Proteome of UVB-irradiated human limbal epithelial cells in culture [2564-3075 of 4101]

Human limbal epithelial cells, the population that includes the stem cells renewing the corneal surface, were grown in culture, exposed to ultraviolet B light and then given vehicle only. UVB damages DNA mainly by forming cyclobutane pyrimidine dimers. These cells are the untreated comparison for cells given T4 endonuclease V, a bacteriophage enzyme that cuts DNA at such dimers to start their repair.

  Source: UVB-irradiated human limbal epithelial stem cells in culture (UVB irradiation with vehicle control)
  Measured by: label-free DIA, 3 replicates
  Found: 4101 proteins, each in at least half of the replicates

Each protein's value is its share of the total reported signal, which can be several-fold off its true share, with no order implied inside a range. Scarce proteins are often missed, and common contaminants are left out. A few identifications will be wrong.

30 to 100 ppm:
gene_name,description
AAMP,Angio-associated migratory cell protein
AARS2,"Alanine--tRNA ligase, mitochondrial"
ABAT,"4-aminobutyrate aminotransferase, mitochondrial"
ACAD8,"Isobutyryl-CoA dehydrogenase, mitochondrial"
ACBD6,Acyl-CoA-binding domain-containing protein 6
ACOX3,Peroxisomal acyl-coenzyme A oxidase 3
ADAM15,Disintegrin and metalloproteinase domain-containing protein 15
ADAM9,Disintegrin and metalloproteinase domain-containing protein 9
ADNP,Activity-dependent neuroprotector homeobox protein
AFAP1L2,Actin filament-associated protein 1-like 2
AFG2A,ATPase family gene 2 protein homolog A
AHCTF1,Protein ELYS
AIDA,"Axin interactor, dorsalization-associated protein"
ALCAM,CD166 antigen
ALDH1L2,Mitochondrial 10-formyltetrahydrofolate dehydrogenase
ALG6,"Dolichyl pyrophosphate Man9GlcNAc2 alpha-1,3-glucosyltransferase"
AMPD3,AMP deaminase 3
ANAPC1,Anaphase-promoting complex subunit 1
ANAPC5,Anaphase-promoting complex subunit 5
ANKLE2,Ankyrin repeat and LEM domain-containing protein 2
ANTXR2,Anthrax toxin receptor 2
APOL2,Apolipoprotein L2
APOOL,MICOS complex subunit MIC27
AQR,RNA helicase aquarius
AREG,Amphiregulin
ARFIP2,Arfaptin-2
ARHGEF16,Rho guanine nucleotide exchange factor 16
ARHGEF28,Rho guanine nucleotide exchange factor 28
ARHGEF5,Rho guanine nucleotide exchange factor 5
ARID1A,AT-rich interactive domain-containing protein 1A
ARIH1,E3 ubiquitin-protein ligase ARIH1
ARL2,ADP-ribosylation factor-like protein 2
ARMC1,Armadillo repeat-containing protein 1
ARMC10,Armadillo repeat-containing protein 10
ASCC1,Activating signal cointegrator 1 complex subunit 1
ASL,Argininosuccinate lyase
ATG4B,Cysteine protease ATG4B
ATG5,Autophagy protein 5
ATP5ME,"ATP synthase F(0) complex subunit e, mitochondrial"
ATP6V1G1,V-type proton ATPase subunit G 1
B4GALT7,"Beta-1,4-galactosyltransferase 7"
BABAM2,BRISC and BRCA1-A complex member 2
BAG5,BAG family molecular chaperone regulator 5
BCL2L13,Bcl-2-like protein 13
BCR,Breakpoint cluster region protein
BMS1,Ribosome biogenesis protein BMS1 homolog
BOP1,Ribosome biogenesis protein BOP1
BPGM,Bisphosphoglycerate mutase
BRCC3,Lys-63-specific deubiquitinase BRCC36
BYSL,Bystin
C17orf75,Protein Njmu-R1
CANT1,Soluble calcium-activated nucleotidase 1
CARD6,Caspase recruitment domain-containing protein 6
CARMIL1,F-actin-uncapping protein LRRC16A
CASP1,Caspase-1
CASP8,Caspase-8
CC2D1A,Coiled-coil and C2 domain-containing protein 1A
CC2D1B,Coiled-coil and C2 domain-containing protein 1B
CD2BP2,CD2 antigen cytoplasmic tail-binding protein 2
CD63,CD63 antigen
CDC16,Cell division cycle protein 16 homolog
CDC34,Ubiquitin-conjugating enzyme E2 R1
CEMIP2,Cell surface hyaluronidase CEMIP2
CERS2,Ceramide synthase 2
CLCA2,Calcium-activated chloride channel regulator 2
CLP1,Polyribonucleotide 5'-hydroxyl-kinase Clp1
CLPB,Mitochondrial disaggregase
CNN3,Calponin-3
CNOT10,CCR4-NOT transcription complex subunit 10
COG1,Conserved oligomeric Golgi complex subunit 1
COG3,Conserved oligomeric Golgi complex subunit 3
COG7,Conserved oligomeric Golgi complex subunit 7
COG8,Conserved oligomeric Golgi complex subunit 8
CPD,Carboxypeptidase D
CPSF1,Cleavage and polyadenylation specificity factor subunit 1
CPSF2,Cleavage and polyadenylation specificity factor subunit 2
CTDP1,RNA polymerase II subunit A C-terminal domain phosphatase
CTH,Cystathionine gamma-lyase
CTR9,RNA polymerase-associated protein CTR9 homolog
CWC22,Pre-mRNA-splicing factor CWC22 homolog
CWF19L1,CWF19-like protein 1
CYBRD1,Plasma membrane ascorbate-dependent reductase CYBRD1
CYP20A1,Cytochrome P450 20A1
CYP27B1,"25-hydroxyvitamin D-1 alpha hydroxylase, mitochondrial"
DAPK3,Death-associated protein kinase 3
DAZAP1,DAZ-associated protein 1
DBR1,Lariat debranching enzyme
DCAF13,DDB1- and CUL4-associated factor 13
DCBLD2,"Discoidin, CUB and LCCL domain-containing protein 2"
DCK,Deoxycytidine kinase
DCTN4,Dynactin subunit 4
DDB2,DNA damage-binding protein 2
DDI2,Protein DDI1 homolog 2
DDRGK1,DDRGK domain-containing protein 1
DDX24,ATP-dependent RNA helicase DDX24
DDX41,Probable ATP-dependent RNA helicase DDX41
DDX50,ATP-dependent RNA helicase DDX50
DDX56,Probable ATP-dependent RNA helicase DDX56
DECR2,"Peroxisomal 2,4-dienoyl-CoA reductase [(3E)-enoyl-CoA-producing]"
DGUOK,"Deoxyguanosine kinase, mitochondrial"
DHTKD1,2-oxoadipate dehydrogenase complex component E1
DHX16,Pre-mRNA-splicing factor ATP-dependent RNA helicase DHX16
DHX36,ATP-dependent DNA/RNA helicase DHX36
DLGAP4,Disks large-associated protein 4
DNAJC2,DnaJ homolog subfamily C member 2
DNASE2,Deoxyribonuclease-2-alpha
DOCK9,Dedicator of cytokinesis protein 9
DPCD,Protein DPCD
DYM,Dymeclin
DYSF,Dysferlin
EARS2,"Nondiscriminating glutamyl-tRNA synthetase EARS2, mitochondrial"
ECI1,"Enoyl-CoA delta isomerase 1, mitochondrial"
EIF2AK4,eIF-2-alpha kinase GCN2
EMG1,Ribosomal RNA small subunit methyltransferase NEP1
EPM2AIP1,EPM2A-interacting protein 1
EPS15,Epidermal growth factor receptor substrate 15
EPS15L1,Epidermal growth factor receptor substrate 15-like 1
ERC1,ELKS/Rab6-interacting/CAST family member 1
ERGIC2,Endoplasmic reticulum-Golgi intermediate compartment protein 2
ESRP1,Epithelial splicing regulatory protein 1
ETFDH,"Electron transfer flavoprotein-ubiquinone oxidoreductase, mitochondrial"
EXOSC10,Exosome complex component 10
EXOSC9,Exosome complex component RRP45
FADS3,Fatty acid desaturase 3
FAHD2A,"Oxaloacetate tautomerase FAHD2A, mitochondrial"
FAM114A2,Protein FAM114A2
FAM169A,Soluble lamin-associated protein of 75 kDa
FAM20B,Glycosaminoglycan xylosylkinase
FAM50A,Protein FAM50A
FAR1,Fatty acyl-CoA reductase 1
FARS2,"Phenylalanine--tRNA ligase, mitochondrial"
FBXL18,F-box/LRR-repeat protein 18
FHIP2A,FHF complex subunit HOOK interacting protein 2A
FKBP10,Peptidyl-prolyl cis-trans isomerase FKBP10
FLOT1,Flotillin-1
FLRT3,Leucine-rich repeat transmembrane protein FLRT3
FRMD6,FERM domain-containing protein 6
GAN,Gigaxonin
GBP6,Guanylate-binding protein 6
GDAP1,Ganglioside-induced differentiation-associated protein 1
GDE1,Glycerophosphodiester phosphodiesterase 1
GEMIN4,Gem-associated protein 4
GLE1,mRNA export factor GLE1
GNAQ,Guanine nucleotide-binding protein G(q) subunit alpha
GNE,Bifunctional UDP-N-acetylglucosamine 2-epimerase/N-acetylmannosamine kinase
GOLGA2,Golgin subfamily A member 2
GOLGA4,Golgin subfamily A member 4
GOLGA5,Golgin subfamily A member 5
GORASP2,Golgi reassembly-stacking protein 2
GPR108,Protein GPR108
GPX8,Probable glutathione peroxidase 8
GRIPAP1,GRIP1-associated protein 1
GTF2E2,Transcription initiation factor IIE subunit beta
GTF3C5,General transcription factor 3C polypeptide 5
HAT1,Histone acetyltransferase type B catalytic subunit
HIP1R,Huntingtin-interacting protein 1-related protein
HPF1,Histone PARylation factor 1
HSD17B7,3-keto-steroid reductase/17-beta-hydroxysteroid dehydrogenase 7
HTRA2,"Serine protease HTRA2, mitochondrial"
HTT,Huntingtin
ICAM1,Intercellular adhesion molecule 1
ICMT,Protein-S-isoprenylcysteine O-methyltransferase
IFIT5,Interferon-induced protein with tetratricopeptide repeats 5
IGBP1,Immunoglobulin-binding protein 1
IGFBP7,Insulin-like growth factor-binding protein 7
IKBKB,Inhibitor of nuclear factor kappa-B kinase subunit beta
INTS13,Integrator complex subunit 13
INTS3,Integrator complex subunit 3
ISOC1,Isochorismatase domain-containing protein 1
ITCH,E3 ubiquitin-protein ligase Itchy homolog
ITFG1,T-cell immunomodulatory protein
ITM2B,Integral membrane protein 2B
ITPKC,Inositol-trisphosphate 3-kinase C
ITPRID2,Protein ITPRID2
JAG1,Protein jagged-1
JAGN1,Protein jagunal homolog 1
KPNA1,Importin subunit alpha-5
KYAT1,Kynurenine--oxoglutarate transaminase 1
LDAH,Lipid droplet-associated hydrolase
LHPP,Phospholysine phosphohistidine inorganic pyrophosphate phosphatase
LIMK2,LIM domain kinase 2
LPCAT3,Lysophospholipid acyltransferase 5
LPGAT1,Acyl-CoA:lysophosphatidylglycerol acyltransferase 1
LRRC57,Leucine-rich repeat-containing protein 57
MAIP1,"m-AAA protease-interacting protein 1, mitochondrial"
MAN2B2,Epididymis-specific alpha-mannosidase
MAP1S,Microtubule-associated protein 1S
MAP3K7,Mitogen-activated protein kinase kinase kinase 7
MAP4K5,Mitogen-activated protein kinase kinase kinase kinase 5
MAP7,Ensconsin
MARS2,"Methionine--tRNA ligase, mitochondrial"
MAST4,Microtubule-associated serine/threonine-protein kinase 4
MB21D2,Nucleotidyltransferase MB21D2
MBOAT2,Membrane-bound glycerophospholipid O-acyltransferase 2
MCAM,Cell surface glycoprotein MUC18
MCCC1,"Methylcrotonoyl-CoA carboxylase subunit alpha, mitochondrial"
MCMBP,Mini-chromosome maintenance complex-binding protein
MCUR1,Mitochondrial calcium uniporter regulator 1
MECP2,Methyl-CpG-binding protein 2
MED17,Mediator of RNA polymerase II transcription subunit 17
MED18,Mediator of RNA polymerase II transcription subunit 18
MFGE8,Lactadherin
MFSD10,Major facilitator superfamily domain-containing protein 10
MGME1,Mitochondrial genome maintenance exonuclease 1
MICU1,"Calcium uptake protein 1, mitochondrial"
MID1,E3 ubiquitin-protein ligase Midline-1
MISP,Mitotic interactor and substrate of PLK1
MORC3,MORC family CW-type zinc finger protein 3
MOSPD2,Motile sperm domain-containing protein 2
MRI1,Methylthioribose-1-phosphate isomerase
MROH1,Maestro heat-like repeat-containing protein family member 1
MRPL12,Large ribosomal subunit protein bL12m
MRPL16,Large ribosomal subunit protein uL16m
MRPL30,Large ribosomal subunit protein uL30m
MRPL49,Large ribosomal subunit protein mL49
MSH6,DNA mismatch repair protein Msh6
MTHFS,5-formyltetrahydrofolate cyclo-ligase
MTM1,Myotubularin
NAA30,N-alpha-acetyltransferase 30
NAA35,"N-alpha-acetyltransferase 35, NatC auxiliary subunit"
NADSYN1,Glutamine-dependent NAD(+) synthetase
NAV1,Neuron navigator 1
NCK2,Cytoplasmic protein NCK2
NDUFAF1,"Complex I intermediate-associated protein 30, mitochondrial"
NDUFB3,NADH dehydrogenase [ubiquinone] 1 beta subcomplex subunit 3
NDUFS7,"NADH dehydrogenase [ubiquinone] iron-sulfur protein 7, mitochondrial"
NECTIN1,Nectin-1
NELFB,Negative elongation factor B
NEMP1,Nuclear envelope integral membrane protein 1
NEU1,Sialidase-1
NF1,Neurofibromin
NHLRC3,NHL repeat-containing protein 3
NIFK,MKI67 FHA domain-interacting nucleolar phosphoprotein
NLRP1,"NACHT, LRR and PYD domains-containing protein 1"
NMD3,60S ribosomal export protein NMD3
NMI,N-myc-interactor
NMNAT1,Nicotinamide/nicotinic acid mononucleotide adenylyltransferase 1
NOC4L,Nucleolar complex protein 4 homolog
NOL10,Nucleolar protein 10
NOL6,Nucleolar protein 6
NRM,Nurim
NUB1,NEDD8 ultimate buster 1
NUDT12,NAD-capped RNA hydrolase NUDT12
NUDT16,U8 snoRNA-decapping enzyme
NUP43,Nucleoporin Nup43
NUP50,Nuclear pore complex protein Nup50
NUP62,Nuclear pore glycoprotein p62
NXF1,Nuclear RNA export factor 1
OAS3,2'-5'-oligoadenylate synthase 3
OTUD4,OTU domain-containing protein 4
PAAF1,Proteasomal ATPase-associated factor 1
PACS1,Phosphofurin acidic cluster sorting protein 1
PAFAH2,"Platelet-activating factor acetylhydrolase 2, cytoplasmic"
PALS2,Protein PALS2
PARL,"Presenilin-associated rhomboid-like protein, mitochondrial"
PATL1,Protein PAT1 homolog 1
PBXIP1,Pre-B-cell leukemia transcription factor-interacting protein 1
PCBD1,Pterin-4-alpha-carbinolamine dehydratase
PCCA,"Propionyl-CoA carboxylase alpha chain, mitochondrial"
PDS5A,Sister chromatid cohesion protein PDS5 homolog A
PDXDC1,Pyridoxal-dependent decarboxylase domain-containing protein 1
PDZD8,PDZ domain-containing protein 8
PEF1,Peflin
PEX3,Peroxisomal biogenesis factor 3
PFDN6,Prefoldin subunit 6
PIGK,GPI-anchor transamidase
PIGS,GPI-anchor transamidase component PIGS
PIK3CD,"Phosphatidylinositol 4,5-bisphosphate 3-kinase catalytic subunit delta isoform"
PKN2,Serine/threonine-protein kinase N2
PLAT,Tissue-type plasminogen activator
PLCH2,"1-phosphatidylinositol 4,5-bisphosphate phosphodiesterase eta-2"
PLD2,Phospholipase D2
PLEKHG3,Pleckstrin homology domain-containing family G member 3
PNO1,RNA-binding protein PNO1
PNPLA4,Patatin-like phospholipase domain-containing protein 4
POGLUT1,Protein O-glucosyltransferase 1
POLR1A,DNA-directed RNA polymerase I subunit RPA1
POLR1E,DNA-directed RNA polymerase I subunit RPA49
POLR2C,DNA-directed RNA polymerase II subunit RPB3
POLR2G,DNA-directed RNA polymerase II subunit RPB7
POLR3A,DNA-directed RNA polymerase III subunit RPC1
POP4,Ribonuclease P protein subunit p29
PPFIBP1,Liprin-beta-1
PPL,Periplakin
PPM1A,Protein phosphatase 1A
PPM1F,Protein phosphatase 1F
PPP1R12A,Protein phosphatase 1 regulatory subunit 12A
PPT1,Palmitoyl-protein thioesterase 1
PRKACA,cAMP-dependent protein kinase catalytic subunit alpha
PRKD2,Serine/threonine-protein kinase D2
PRMT3,Protein arginine N-methyltransferase 3
PRP4K,Serine/threonine-protein kinase PRP4 homolog
PRPF38A,Pre-mRNA-splicing factor 38A
PRPSAP1,Phosphoribosyl pyrophosphate synthase-associated protein 1
PSMB10,Proteasome subunit beta type-10
PTDSS1,Phosphatidylserine synthase 1
PTGR2,Prostaglandin reductase 2
PTK2,Focal adhesion kinase 1
PTK6,Protein-tyrosine kinase 6
PTPN14,Tyrosine-protein phosphatase non-receptor type 14
PTPN9,Tyrosine-protein phosphatase non-receptor type 9
PUM3,Pumilio homolog 3
PUS7,Pseudouridylate synthase 7 homolog
PYCR2,Pyrroline-5-carboxylate reductase 2
PYM1,Partner of Y14 and mago
QTRT2,Queuine tRNA-ribosyltransferase accessory subunit 2
RAB23,Ras-related protein Rab-23
RAB27A,Ras-related protein Rab-27A
RAB27B,Ras-related protein Rab-27B
RAB31,Ras-related protein Rab-31
RAB43,Ras-related protein Rab-43
RAB7B,Ras-related protein Rab-7b
RABEP2,Rab GTPase-binding effector protein 2
RABGAP1L,Rab GTPase-activating protein 1-like
RABGGTB,Geranylgeranyl transferase type-2 subunit beta
RABL6,Rab-like protein 6
RAD23A,UV excision repair protein RAD23 homolog A
RAI14,Ankycorbin
RALBP1,RalA-binding protein 1
RANBP6,Ran-binding protein 6
RASA1,Ras GTPase-activating protein 1
RBM12B,RNA-binding protein 12B
RBM15,RNA-binding protein 15
RBM26,RNA-binding protein 26
RBM28,RNA-binding protein 28
RBMXL1,"RNA binding motif protein, X-linked-like-1"
RBP1,Retinol-binding protein 1
RCC1L,RCC1-like G exchanging factor-like protein
REEP4,Receptor expression-enhancing protein 4
RFC3,Replication factor C subunit 3
RFC4,Replication factor C subunit 4
RFT1,Man(5)GlcNAc(2)-PP-dolichol translocation protein RFT1
RFTN1,Raftlin
RGS12,Regulator of G-protein signaling 12
RILPL1,RILP-like protein 1
RNF213,E3 ubiquitin-protein ligase RNF213
ROCK1,Rho-associated protein kinase 1
RPP25L,Ribonuclease P protein subunit p25-like protein
RPP40,Ribonuclease P protein subunit p40
RPS6KA3,Ribosomal protein S6 kinase alpha-3
RPS6KB1,Ribosomal protein S6 kinase beta-1
RRP1,Ribosomal RNA processing protein 1 homolog A
RRP15,RRP15-like protein
RTF1,RNA polymerase-associated protein RTF1 homolog
RWDD1,RWD domain-containing protein 1
SART1,U4/U6.U5 tri-snRNP-associated protein 1
SCAF4,SR-related and CTD-associated factor 4
SCRIB,Protein scribble homolog
SEC24A,Protein transport protein Sec24A
SENP3,Sentrin-specific protease 3
SERINC1,Serine incorporator 1
SERPINB7,Serpin B7
SETD7,Histone-lysine N-methyltransferase SETD7
SGSH,N-sulphoglucosamine sulphohydrolase
SGTB,Small glutamine-rich tetratricopeptide repeat-containing protein beta
SH3PXD2A,SH3 and PX domain-containing protein 2A
SIRT5,"NAD-dependent protein deacylase sirtuin-5, mitochondrial"
SLC20A2,Sodium-dependent phosphate transporter 2
SLC33A1,Acetyl-coenzyme A transporter 1
SMAP2,Stromal membrane-associated protein 2
SMARCC2,SWI/SNF complex subunit SMARCC2
SMG9,Nonsense-mediated mRNA decay factor SMG9
SMPD4,Sphingomyelin phosphodiesterase 4
SNX17,Sorting nexin-17
SNX33,Sorting nexin-33
SNX4,Sorting nexin-4
SPART,Spartin
SPATS2L,SPATS2-like protein
SPECC1,Cytospin-B
SPECC1L,Cytospin-A
SPINT1,Kunitz-type protease inhibitor 1
SPR,Sepiapterin reductase
SRPK2,SRSF protein kinase 2
STAT2,Signal transducer and activator of transcription 2
STK4,Serine/threonine-protein kinase 4
STRADA,STE20-related kinase adapter protein alpha
STRN4,Striatin-4
STX17,Syntaxin-17
STX18,Syntaxin-18
STX5,Syntaxin-5
SUMF2,Inactive C-alpha-formylglycine-generating enzyme 2
SUN1,SUN domain-containing protein 1
SUN2,SUN domain-containing protein 2
SYMPK,Symplekin
SYNE2,Nesprin-2
SYNJ2BP,Synaptojanin-2-binding protein
TACC1,Transforming acidic coiled-coil-containing protein 1
TAMM41,"Phosphatidate cytidylyltransferase, mitochondrial"
TANC2,Protein TANC2
TAOK1,Serine/threonine-protein kinase TAO1
TBC1D17,TBC1 domain family member 17
TBC1D2B,TBC1 domain family member 2B
TBC1D9B,TBC1 domain family member 9B
TBCE,Tubulin-specific chaperone E
TBL1XR1,F-box-like/WD repeat-containing protein TBL1XR1
TCP11L1,T-complex protein 11-like protein 1
TELO2,Telomere length regulation protein TEL2 homolog
TEP1,Telomerase protein component 1
TFIP11,Tuftelin-interacting protein 11
THNSL1,Threonine synthase-like 1
THYN1,Thymocyte nuclear protein 1
TIMM29,Mitochondrial import inner membrane translocase subunit Tim29
TK2,"Thymidine kinase 2, mitochondrial"
TMEM126A,Transmembrane protein 126A
TMEM30A,Cell cycle control protein 50A
TMEM63A,Mechanosensitive cation channel TMEM63A
TNK1,Non-receptor tyrosine-protein kinase TNK1
TNPO2,Transportin-2
TOM1,Target of Myb1 membrane trafficking protein
TOMM40L,Mitochondrial import receptor subunit TOM40B
TOR1A,Torsin-1A
TP53RK,EKC/KEOPS complex subunit TP53RK
TPM2,Tropomyosin beta chain
TRABD,TraB domain-containing protein
TRAF6,TNF receptor-associated factor 6
TRIM5,Tripartite motif-containing protein 5
TRIP13,Pachytene checkpoint protein 2 homolog
TRIP4,Activating signal cointegrator 1
TRMT5,tRNA (guanine(37)-N(1))-methyltransferase
TRUB1,Pseudouridylate synthase TRUB1
TSFM,"Elongation factor Ts, mitochondrial"
TSR1,Pre-rRNA-processing protein TSR1 homolog
TTL,Tubulin--tyrosine ligase
TXLNG,Gamma-taxilin
TXNRD3,Thioredoxin reductase 3
UAP1L1,UDP-N-acetylhexosamine pyrophosphorylase-like protein 1
UBE3A,Ubiquitin-protein ligase E3A
UBR5,E3 ubiquitin-protein ligase UBR5
UFC1,Ubiquitin-fold modifier-conjugating enzyme 1
UQCC1,Ubiquinol-cytochrome c reductase complex assembly factor 1
USP24,Ubiquitin carboxyl-terminal hydrolase 24
UTP6,U3 small nucleolar RNA-associated protein 6 homolog
UXS1,UDP-glucuronic acid decarboxylase 1
UXT,Protein UXT
VANGL1,Vang-like protein 1
VCPIP1,Deubiquitinating protein VCPIP1
VPS25,Vacuolar protein-sorting-associated protein 25
VPS35L,VPS35 endosomal protein-sorting factor-like
VPS39,Vam6/Vps39-like protein
VPS41,Vacuolar protein sorting-associated protein 41 homolog
VPS8,Vacuolar protein sorting-associated protein 8 homolog
VRK2,Serine/threonine-protein kinase VRK2
WDR11,WD repeat-containing protein 11
WDR26,WD repeat-containing protein 26
WDR44,WD repeat-containing protein 44
WDR5,WD repeat-containing protein 5
WFS1,Wolframin
XAB2,Pre-mRNA-splicing factor SYF1
XPO4,Exportin-4
XRN1,5'-3' exoribonuclease 1
YIF1A,Protein YIF1A
YME1L1,ATP-dependent zinc metalloprotease YME1L1
YTHDC2,3'-5' RNA helicase YTHDC2
ZC3H7B,Zinc finger CCCH domain-containing protein 7B
ZPR1,Zinc finger protein ZPR1
ZW10,Centromere/kinetochore protein zw10 homolog

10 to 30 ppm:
symbol,protein_name
AAK1,AP2-associated protein kinase 1
AASS,"Alpha-aminoadipic semialdehyde synthase, mitochondrial"
ABCB8,Mitochondrial potassium channel ATP-binding subunit
ADAM17,Disintegrin and metalloproteinase domain-containing protein 17
ALG8,"Dolichyl pyrophosphate Glc1Man9GlcNAc2 alpha-1,3-glucosyltransferase"
ATP2C1,Calcium-transporting ATPase type 2C member 1
BAZ1B,Tyrosine-protein kinase BAZ1B
BNIP1,Vesicle transport protein SEC20
CAPN7,Calpain-7
DHX8,ATP-dependent RNA helicase DHX8
DSE,Dermatan-sulfate epimerase
EXOSC2,Exosome complex component RRP4
FAM114A1,Protein NOXP20
FERMT2,Fermitin family homolog 2
GALNT1,Polypeptide N-acetylgalactosaminyltransferase 1
GALT,Galactose-1-phosphate uridylyltransferase
GGPS1,Geranylgeranyl pyrophosphate synthase
HIBADH,"3-hydroxyisobutyrate dehydrogenase, mitochondrial"
IGF1R,Insulin-like growth factor 1 receptor
IMPACT,Protein IMPACT
INTS7,Integrator complex subunit 7
IPO11,Importin-11
KIDINS220,Kinase D-interacting substrate of 220 kDa
KIF13A,Kinesin-like protein KIF13A
LNPK,Endoplasmic reticulum junction formation protein lunapark
LRSAM1,E3 ubiquitin-protein ligase LRSAM1
MRPL10,Large ribosomal subunit protein uL10m
NAGA,Alpha-N-acetylgalactosaminidase
NDUFA7,NADH dehydrogenase [ubiquinone] 1 alpha subcomplex subunit 7
NME7,Nucleoside diphosphate kinase homolog 7
NMRAL1,NmrA-like family domain-containing protein 1
NRBF2,Nuclear receptor-binding factor 2
PIK3C2A,Phosphatidylinositol 4-phosphate 3-kinase C2 domain-containing subunit alpha
PISD,"Phosphatidylserine decarboxylase proenzyme, mitochondrial"
PLCG1,"1-phosphatidylinositol 4,5-bisphosphate phosphodiesterase gamma-1"
POLR1B,DNA-directed RNA polymerase I subunit RPA2
PPP1R9B,Neurabin-2
PSMD10,26S proteasome non-ATPase regulatory subunit 10
PTPRK,Receptor-type tyrosine-protein phosphatase kappa
RABGAP1,Rab GTPase-activating protein 1
RNF20,E3 ubiquitin-protein ligase BRE1A
SDC1,Syndecan-1
SEPHS1,"Selenide, water dikinase 1"
SERPINE1,Plasminogen activator inhibitor 1
SHOC2,Leucine-rich repeat protein SHOC-2
SMARCD2,SWI/SNF-related matrix-associated actin-dependent regulator of chromatin subfamily D member 2
TFCP2,Alpha-globin transcription factor CP2
TOMM34,Mitochondrial import receptor subunit TOM34
TRIM38,E3 ubiquitin-protein ligase TRIM38
TRIP11,Thyroid receptor-interacting protein 11
TRIP12,E3 ubiquitin-protein ligase TRIP12
URB1,Nucleolar pre-ribosomal-associated protein 1
USP25,Ubiquitin carboxyl-terminal hydrolase 25
UTP18,U3 small nucleolar RNA-associated protein 18 homolog
WDR91,WD repeat-containing protein 91
ZNF598,E3 ubiquitin-protein ligase ZNF598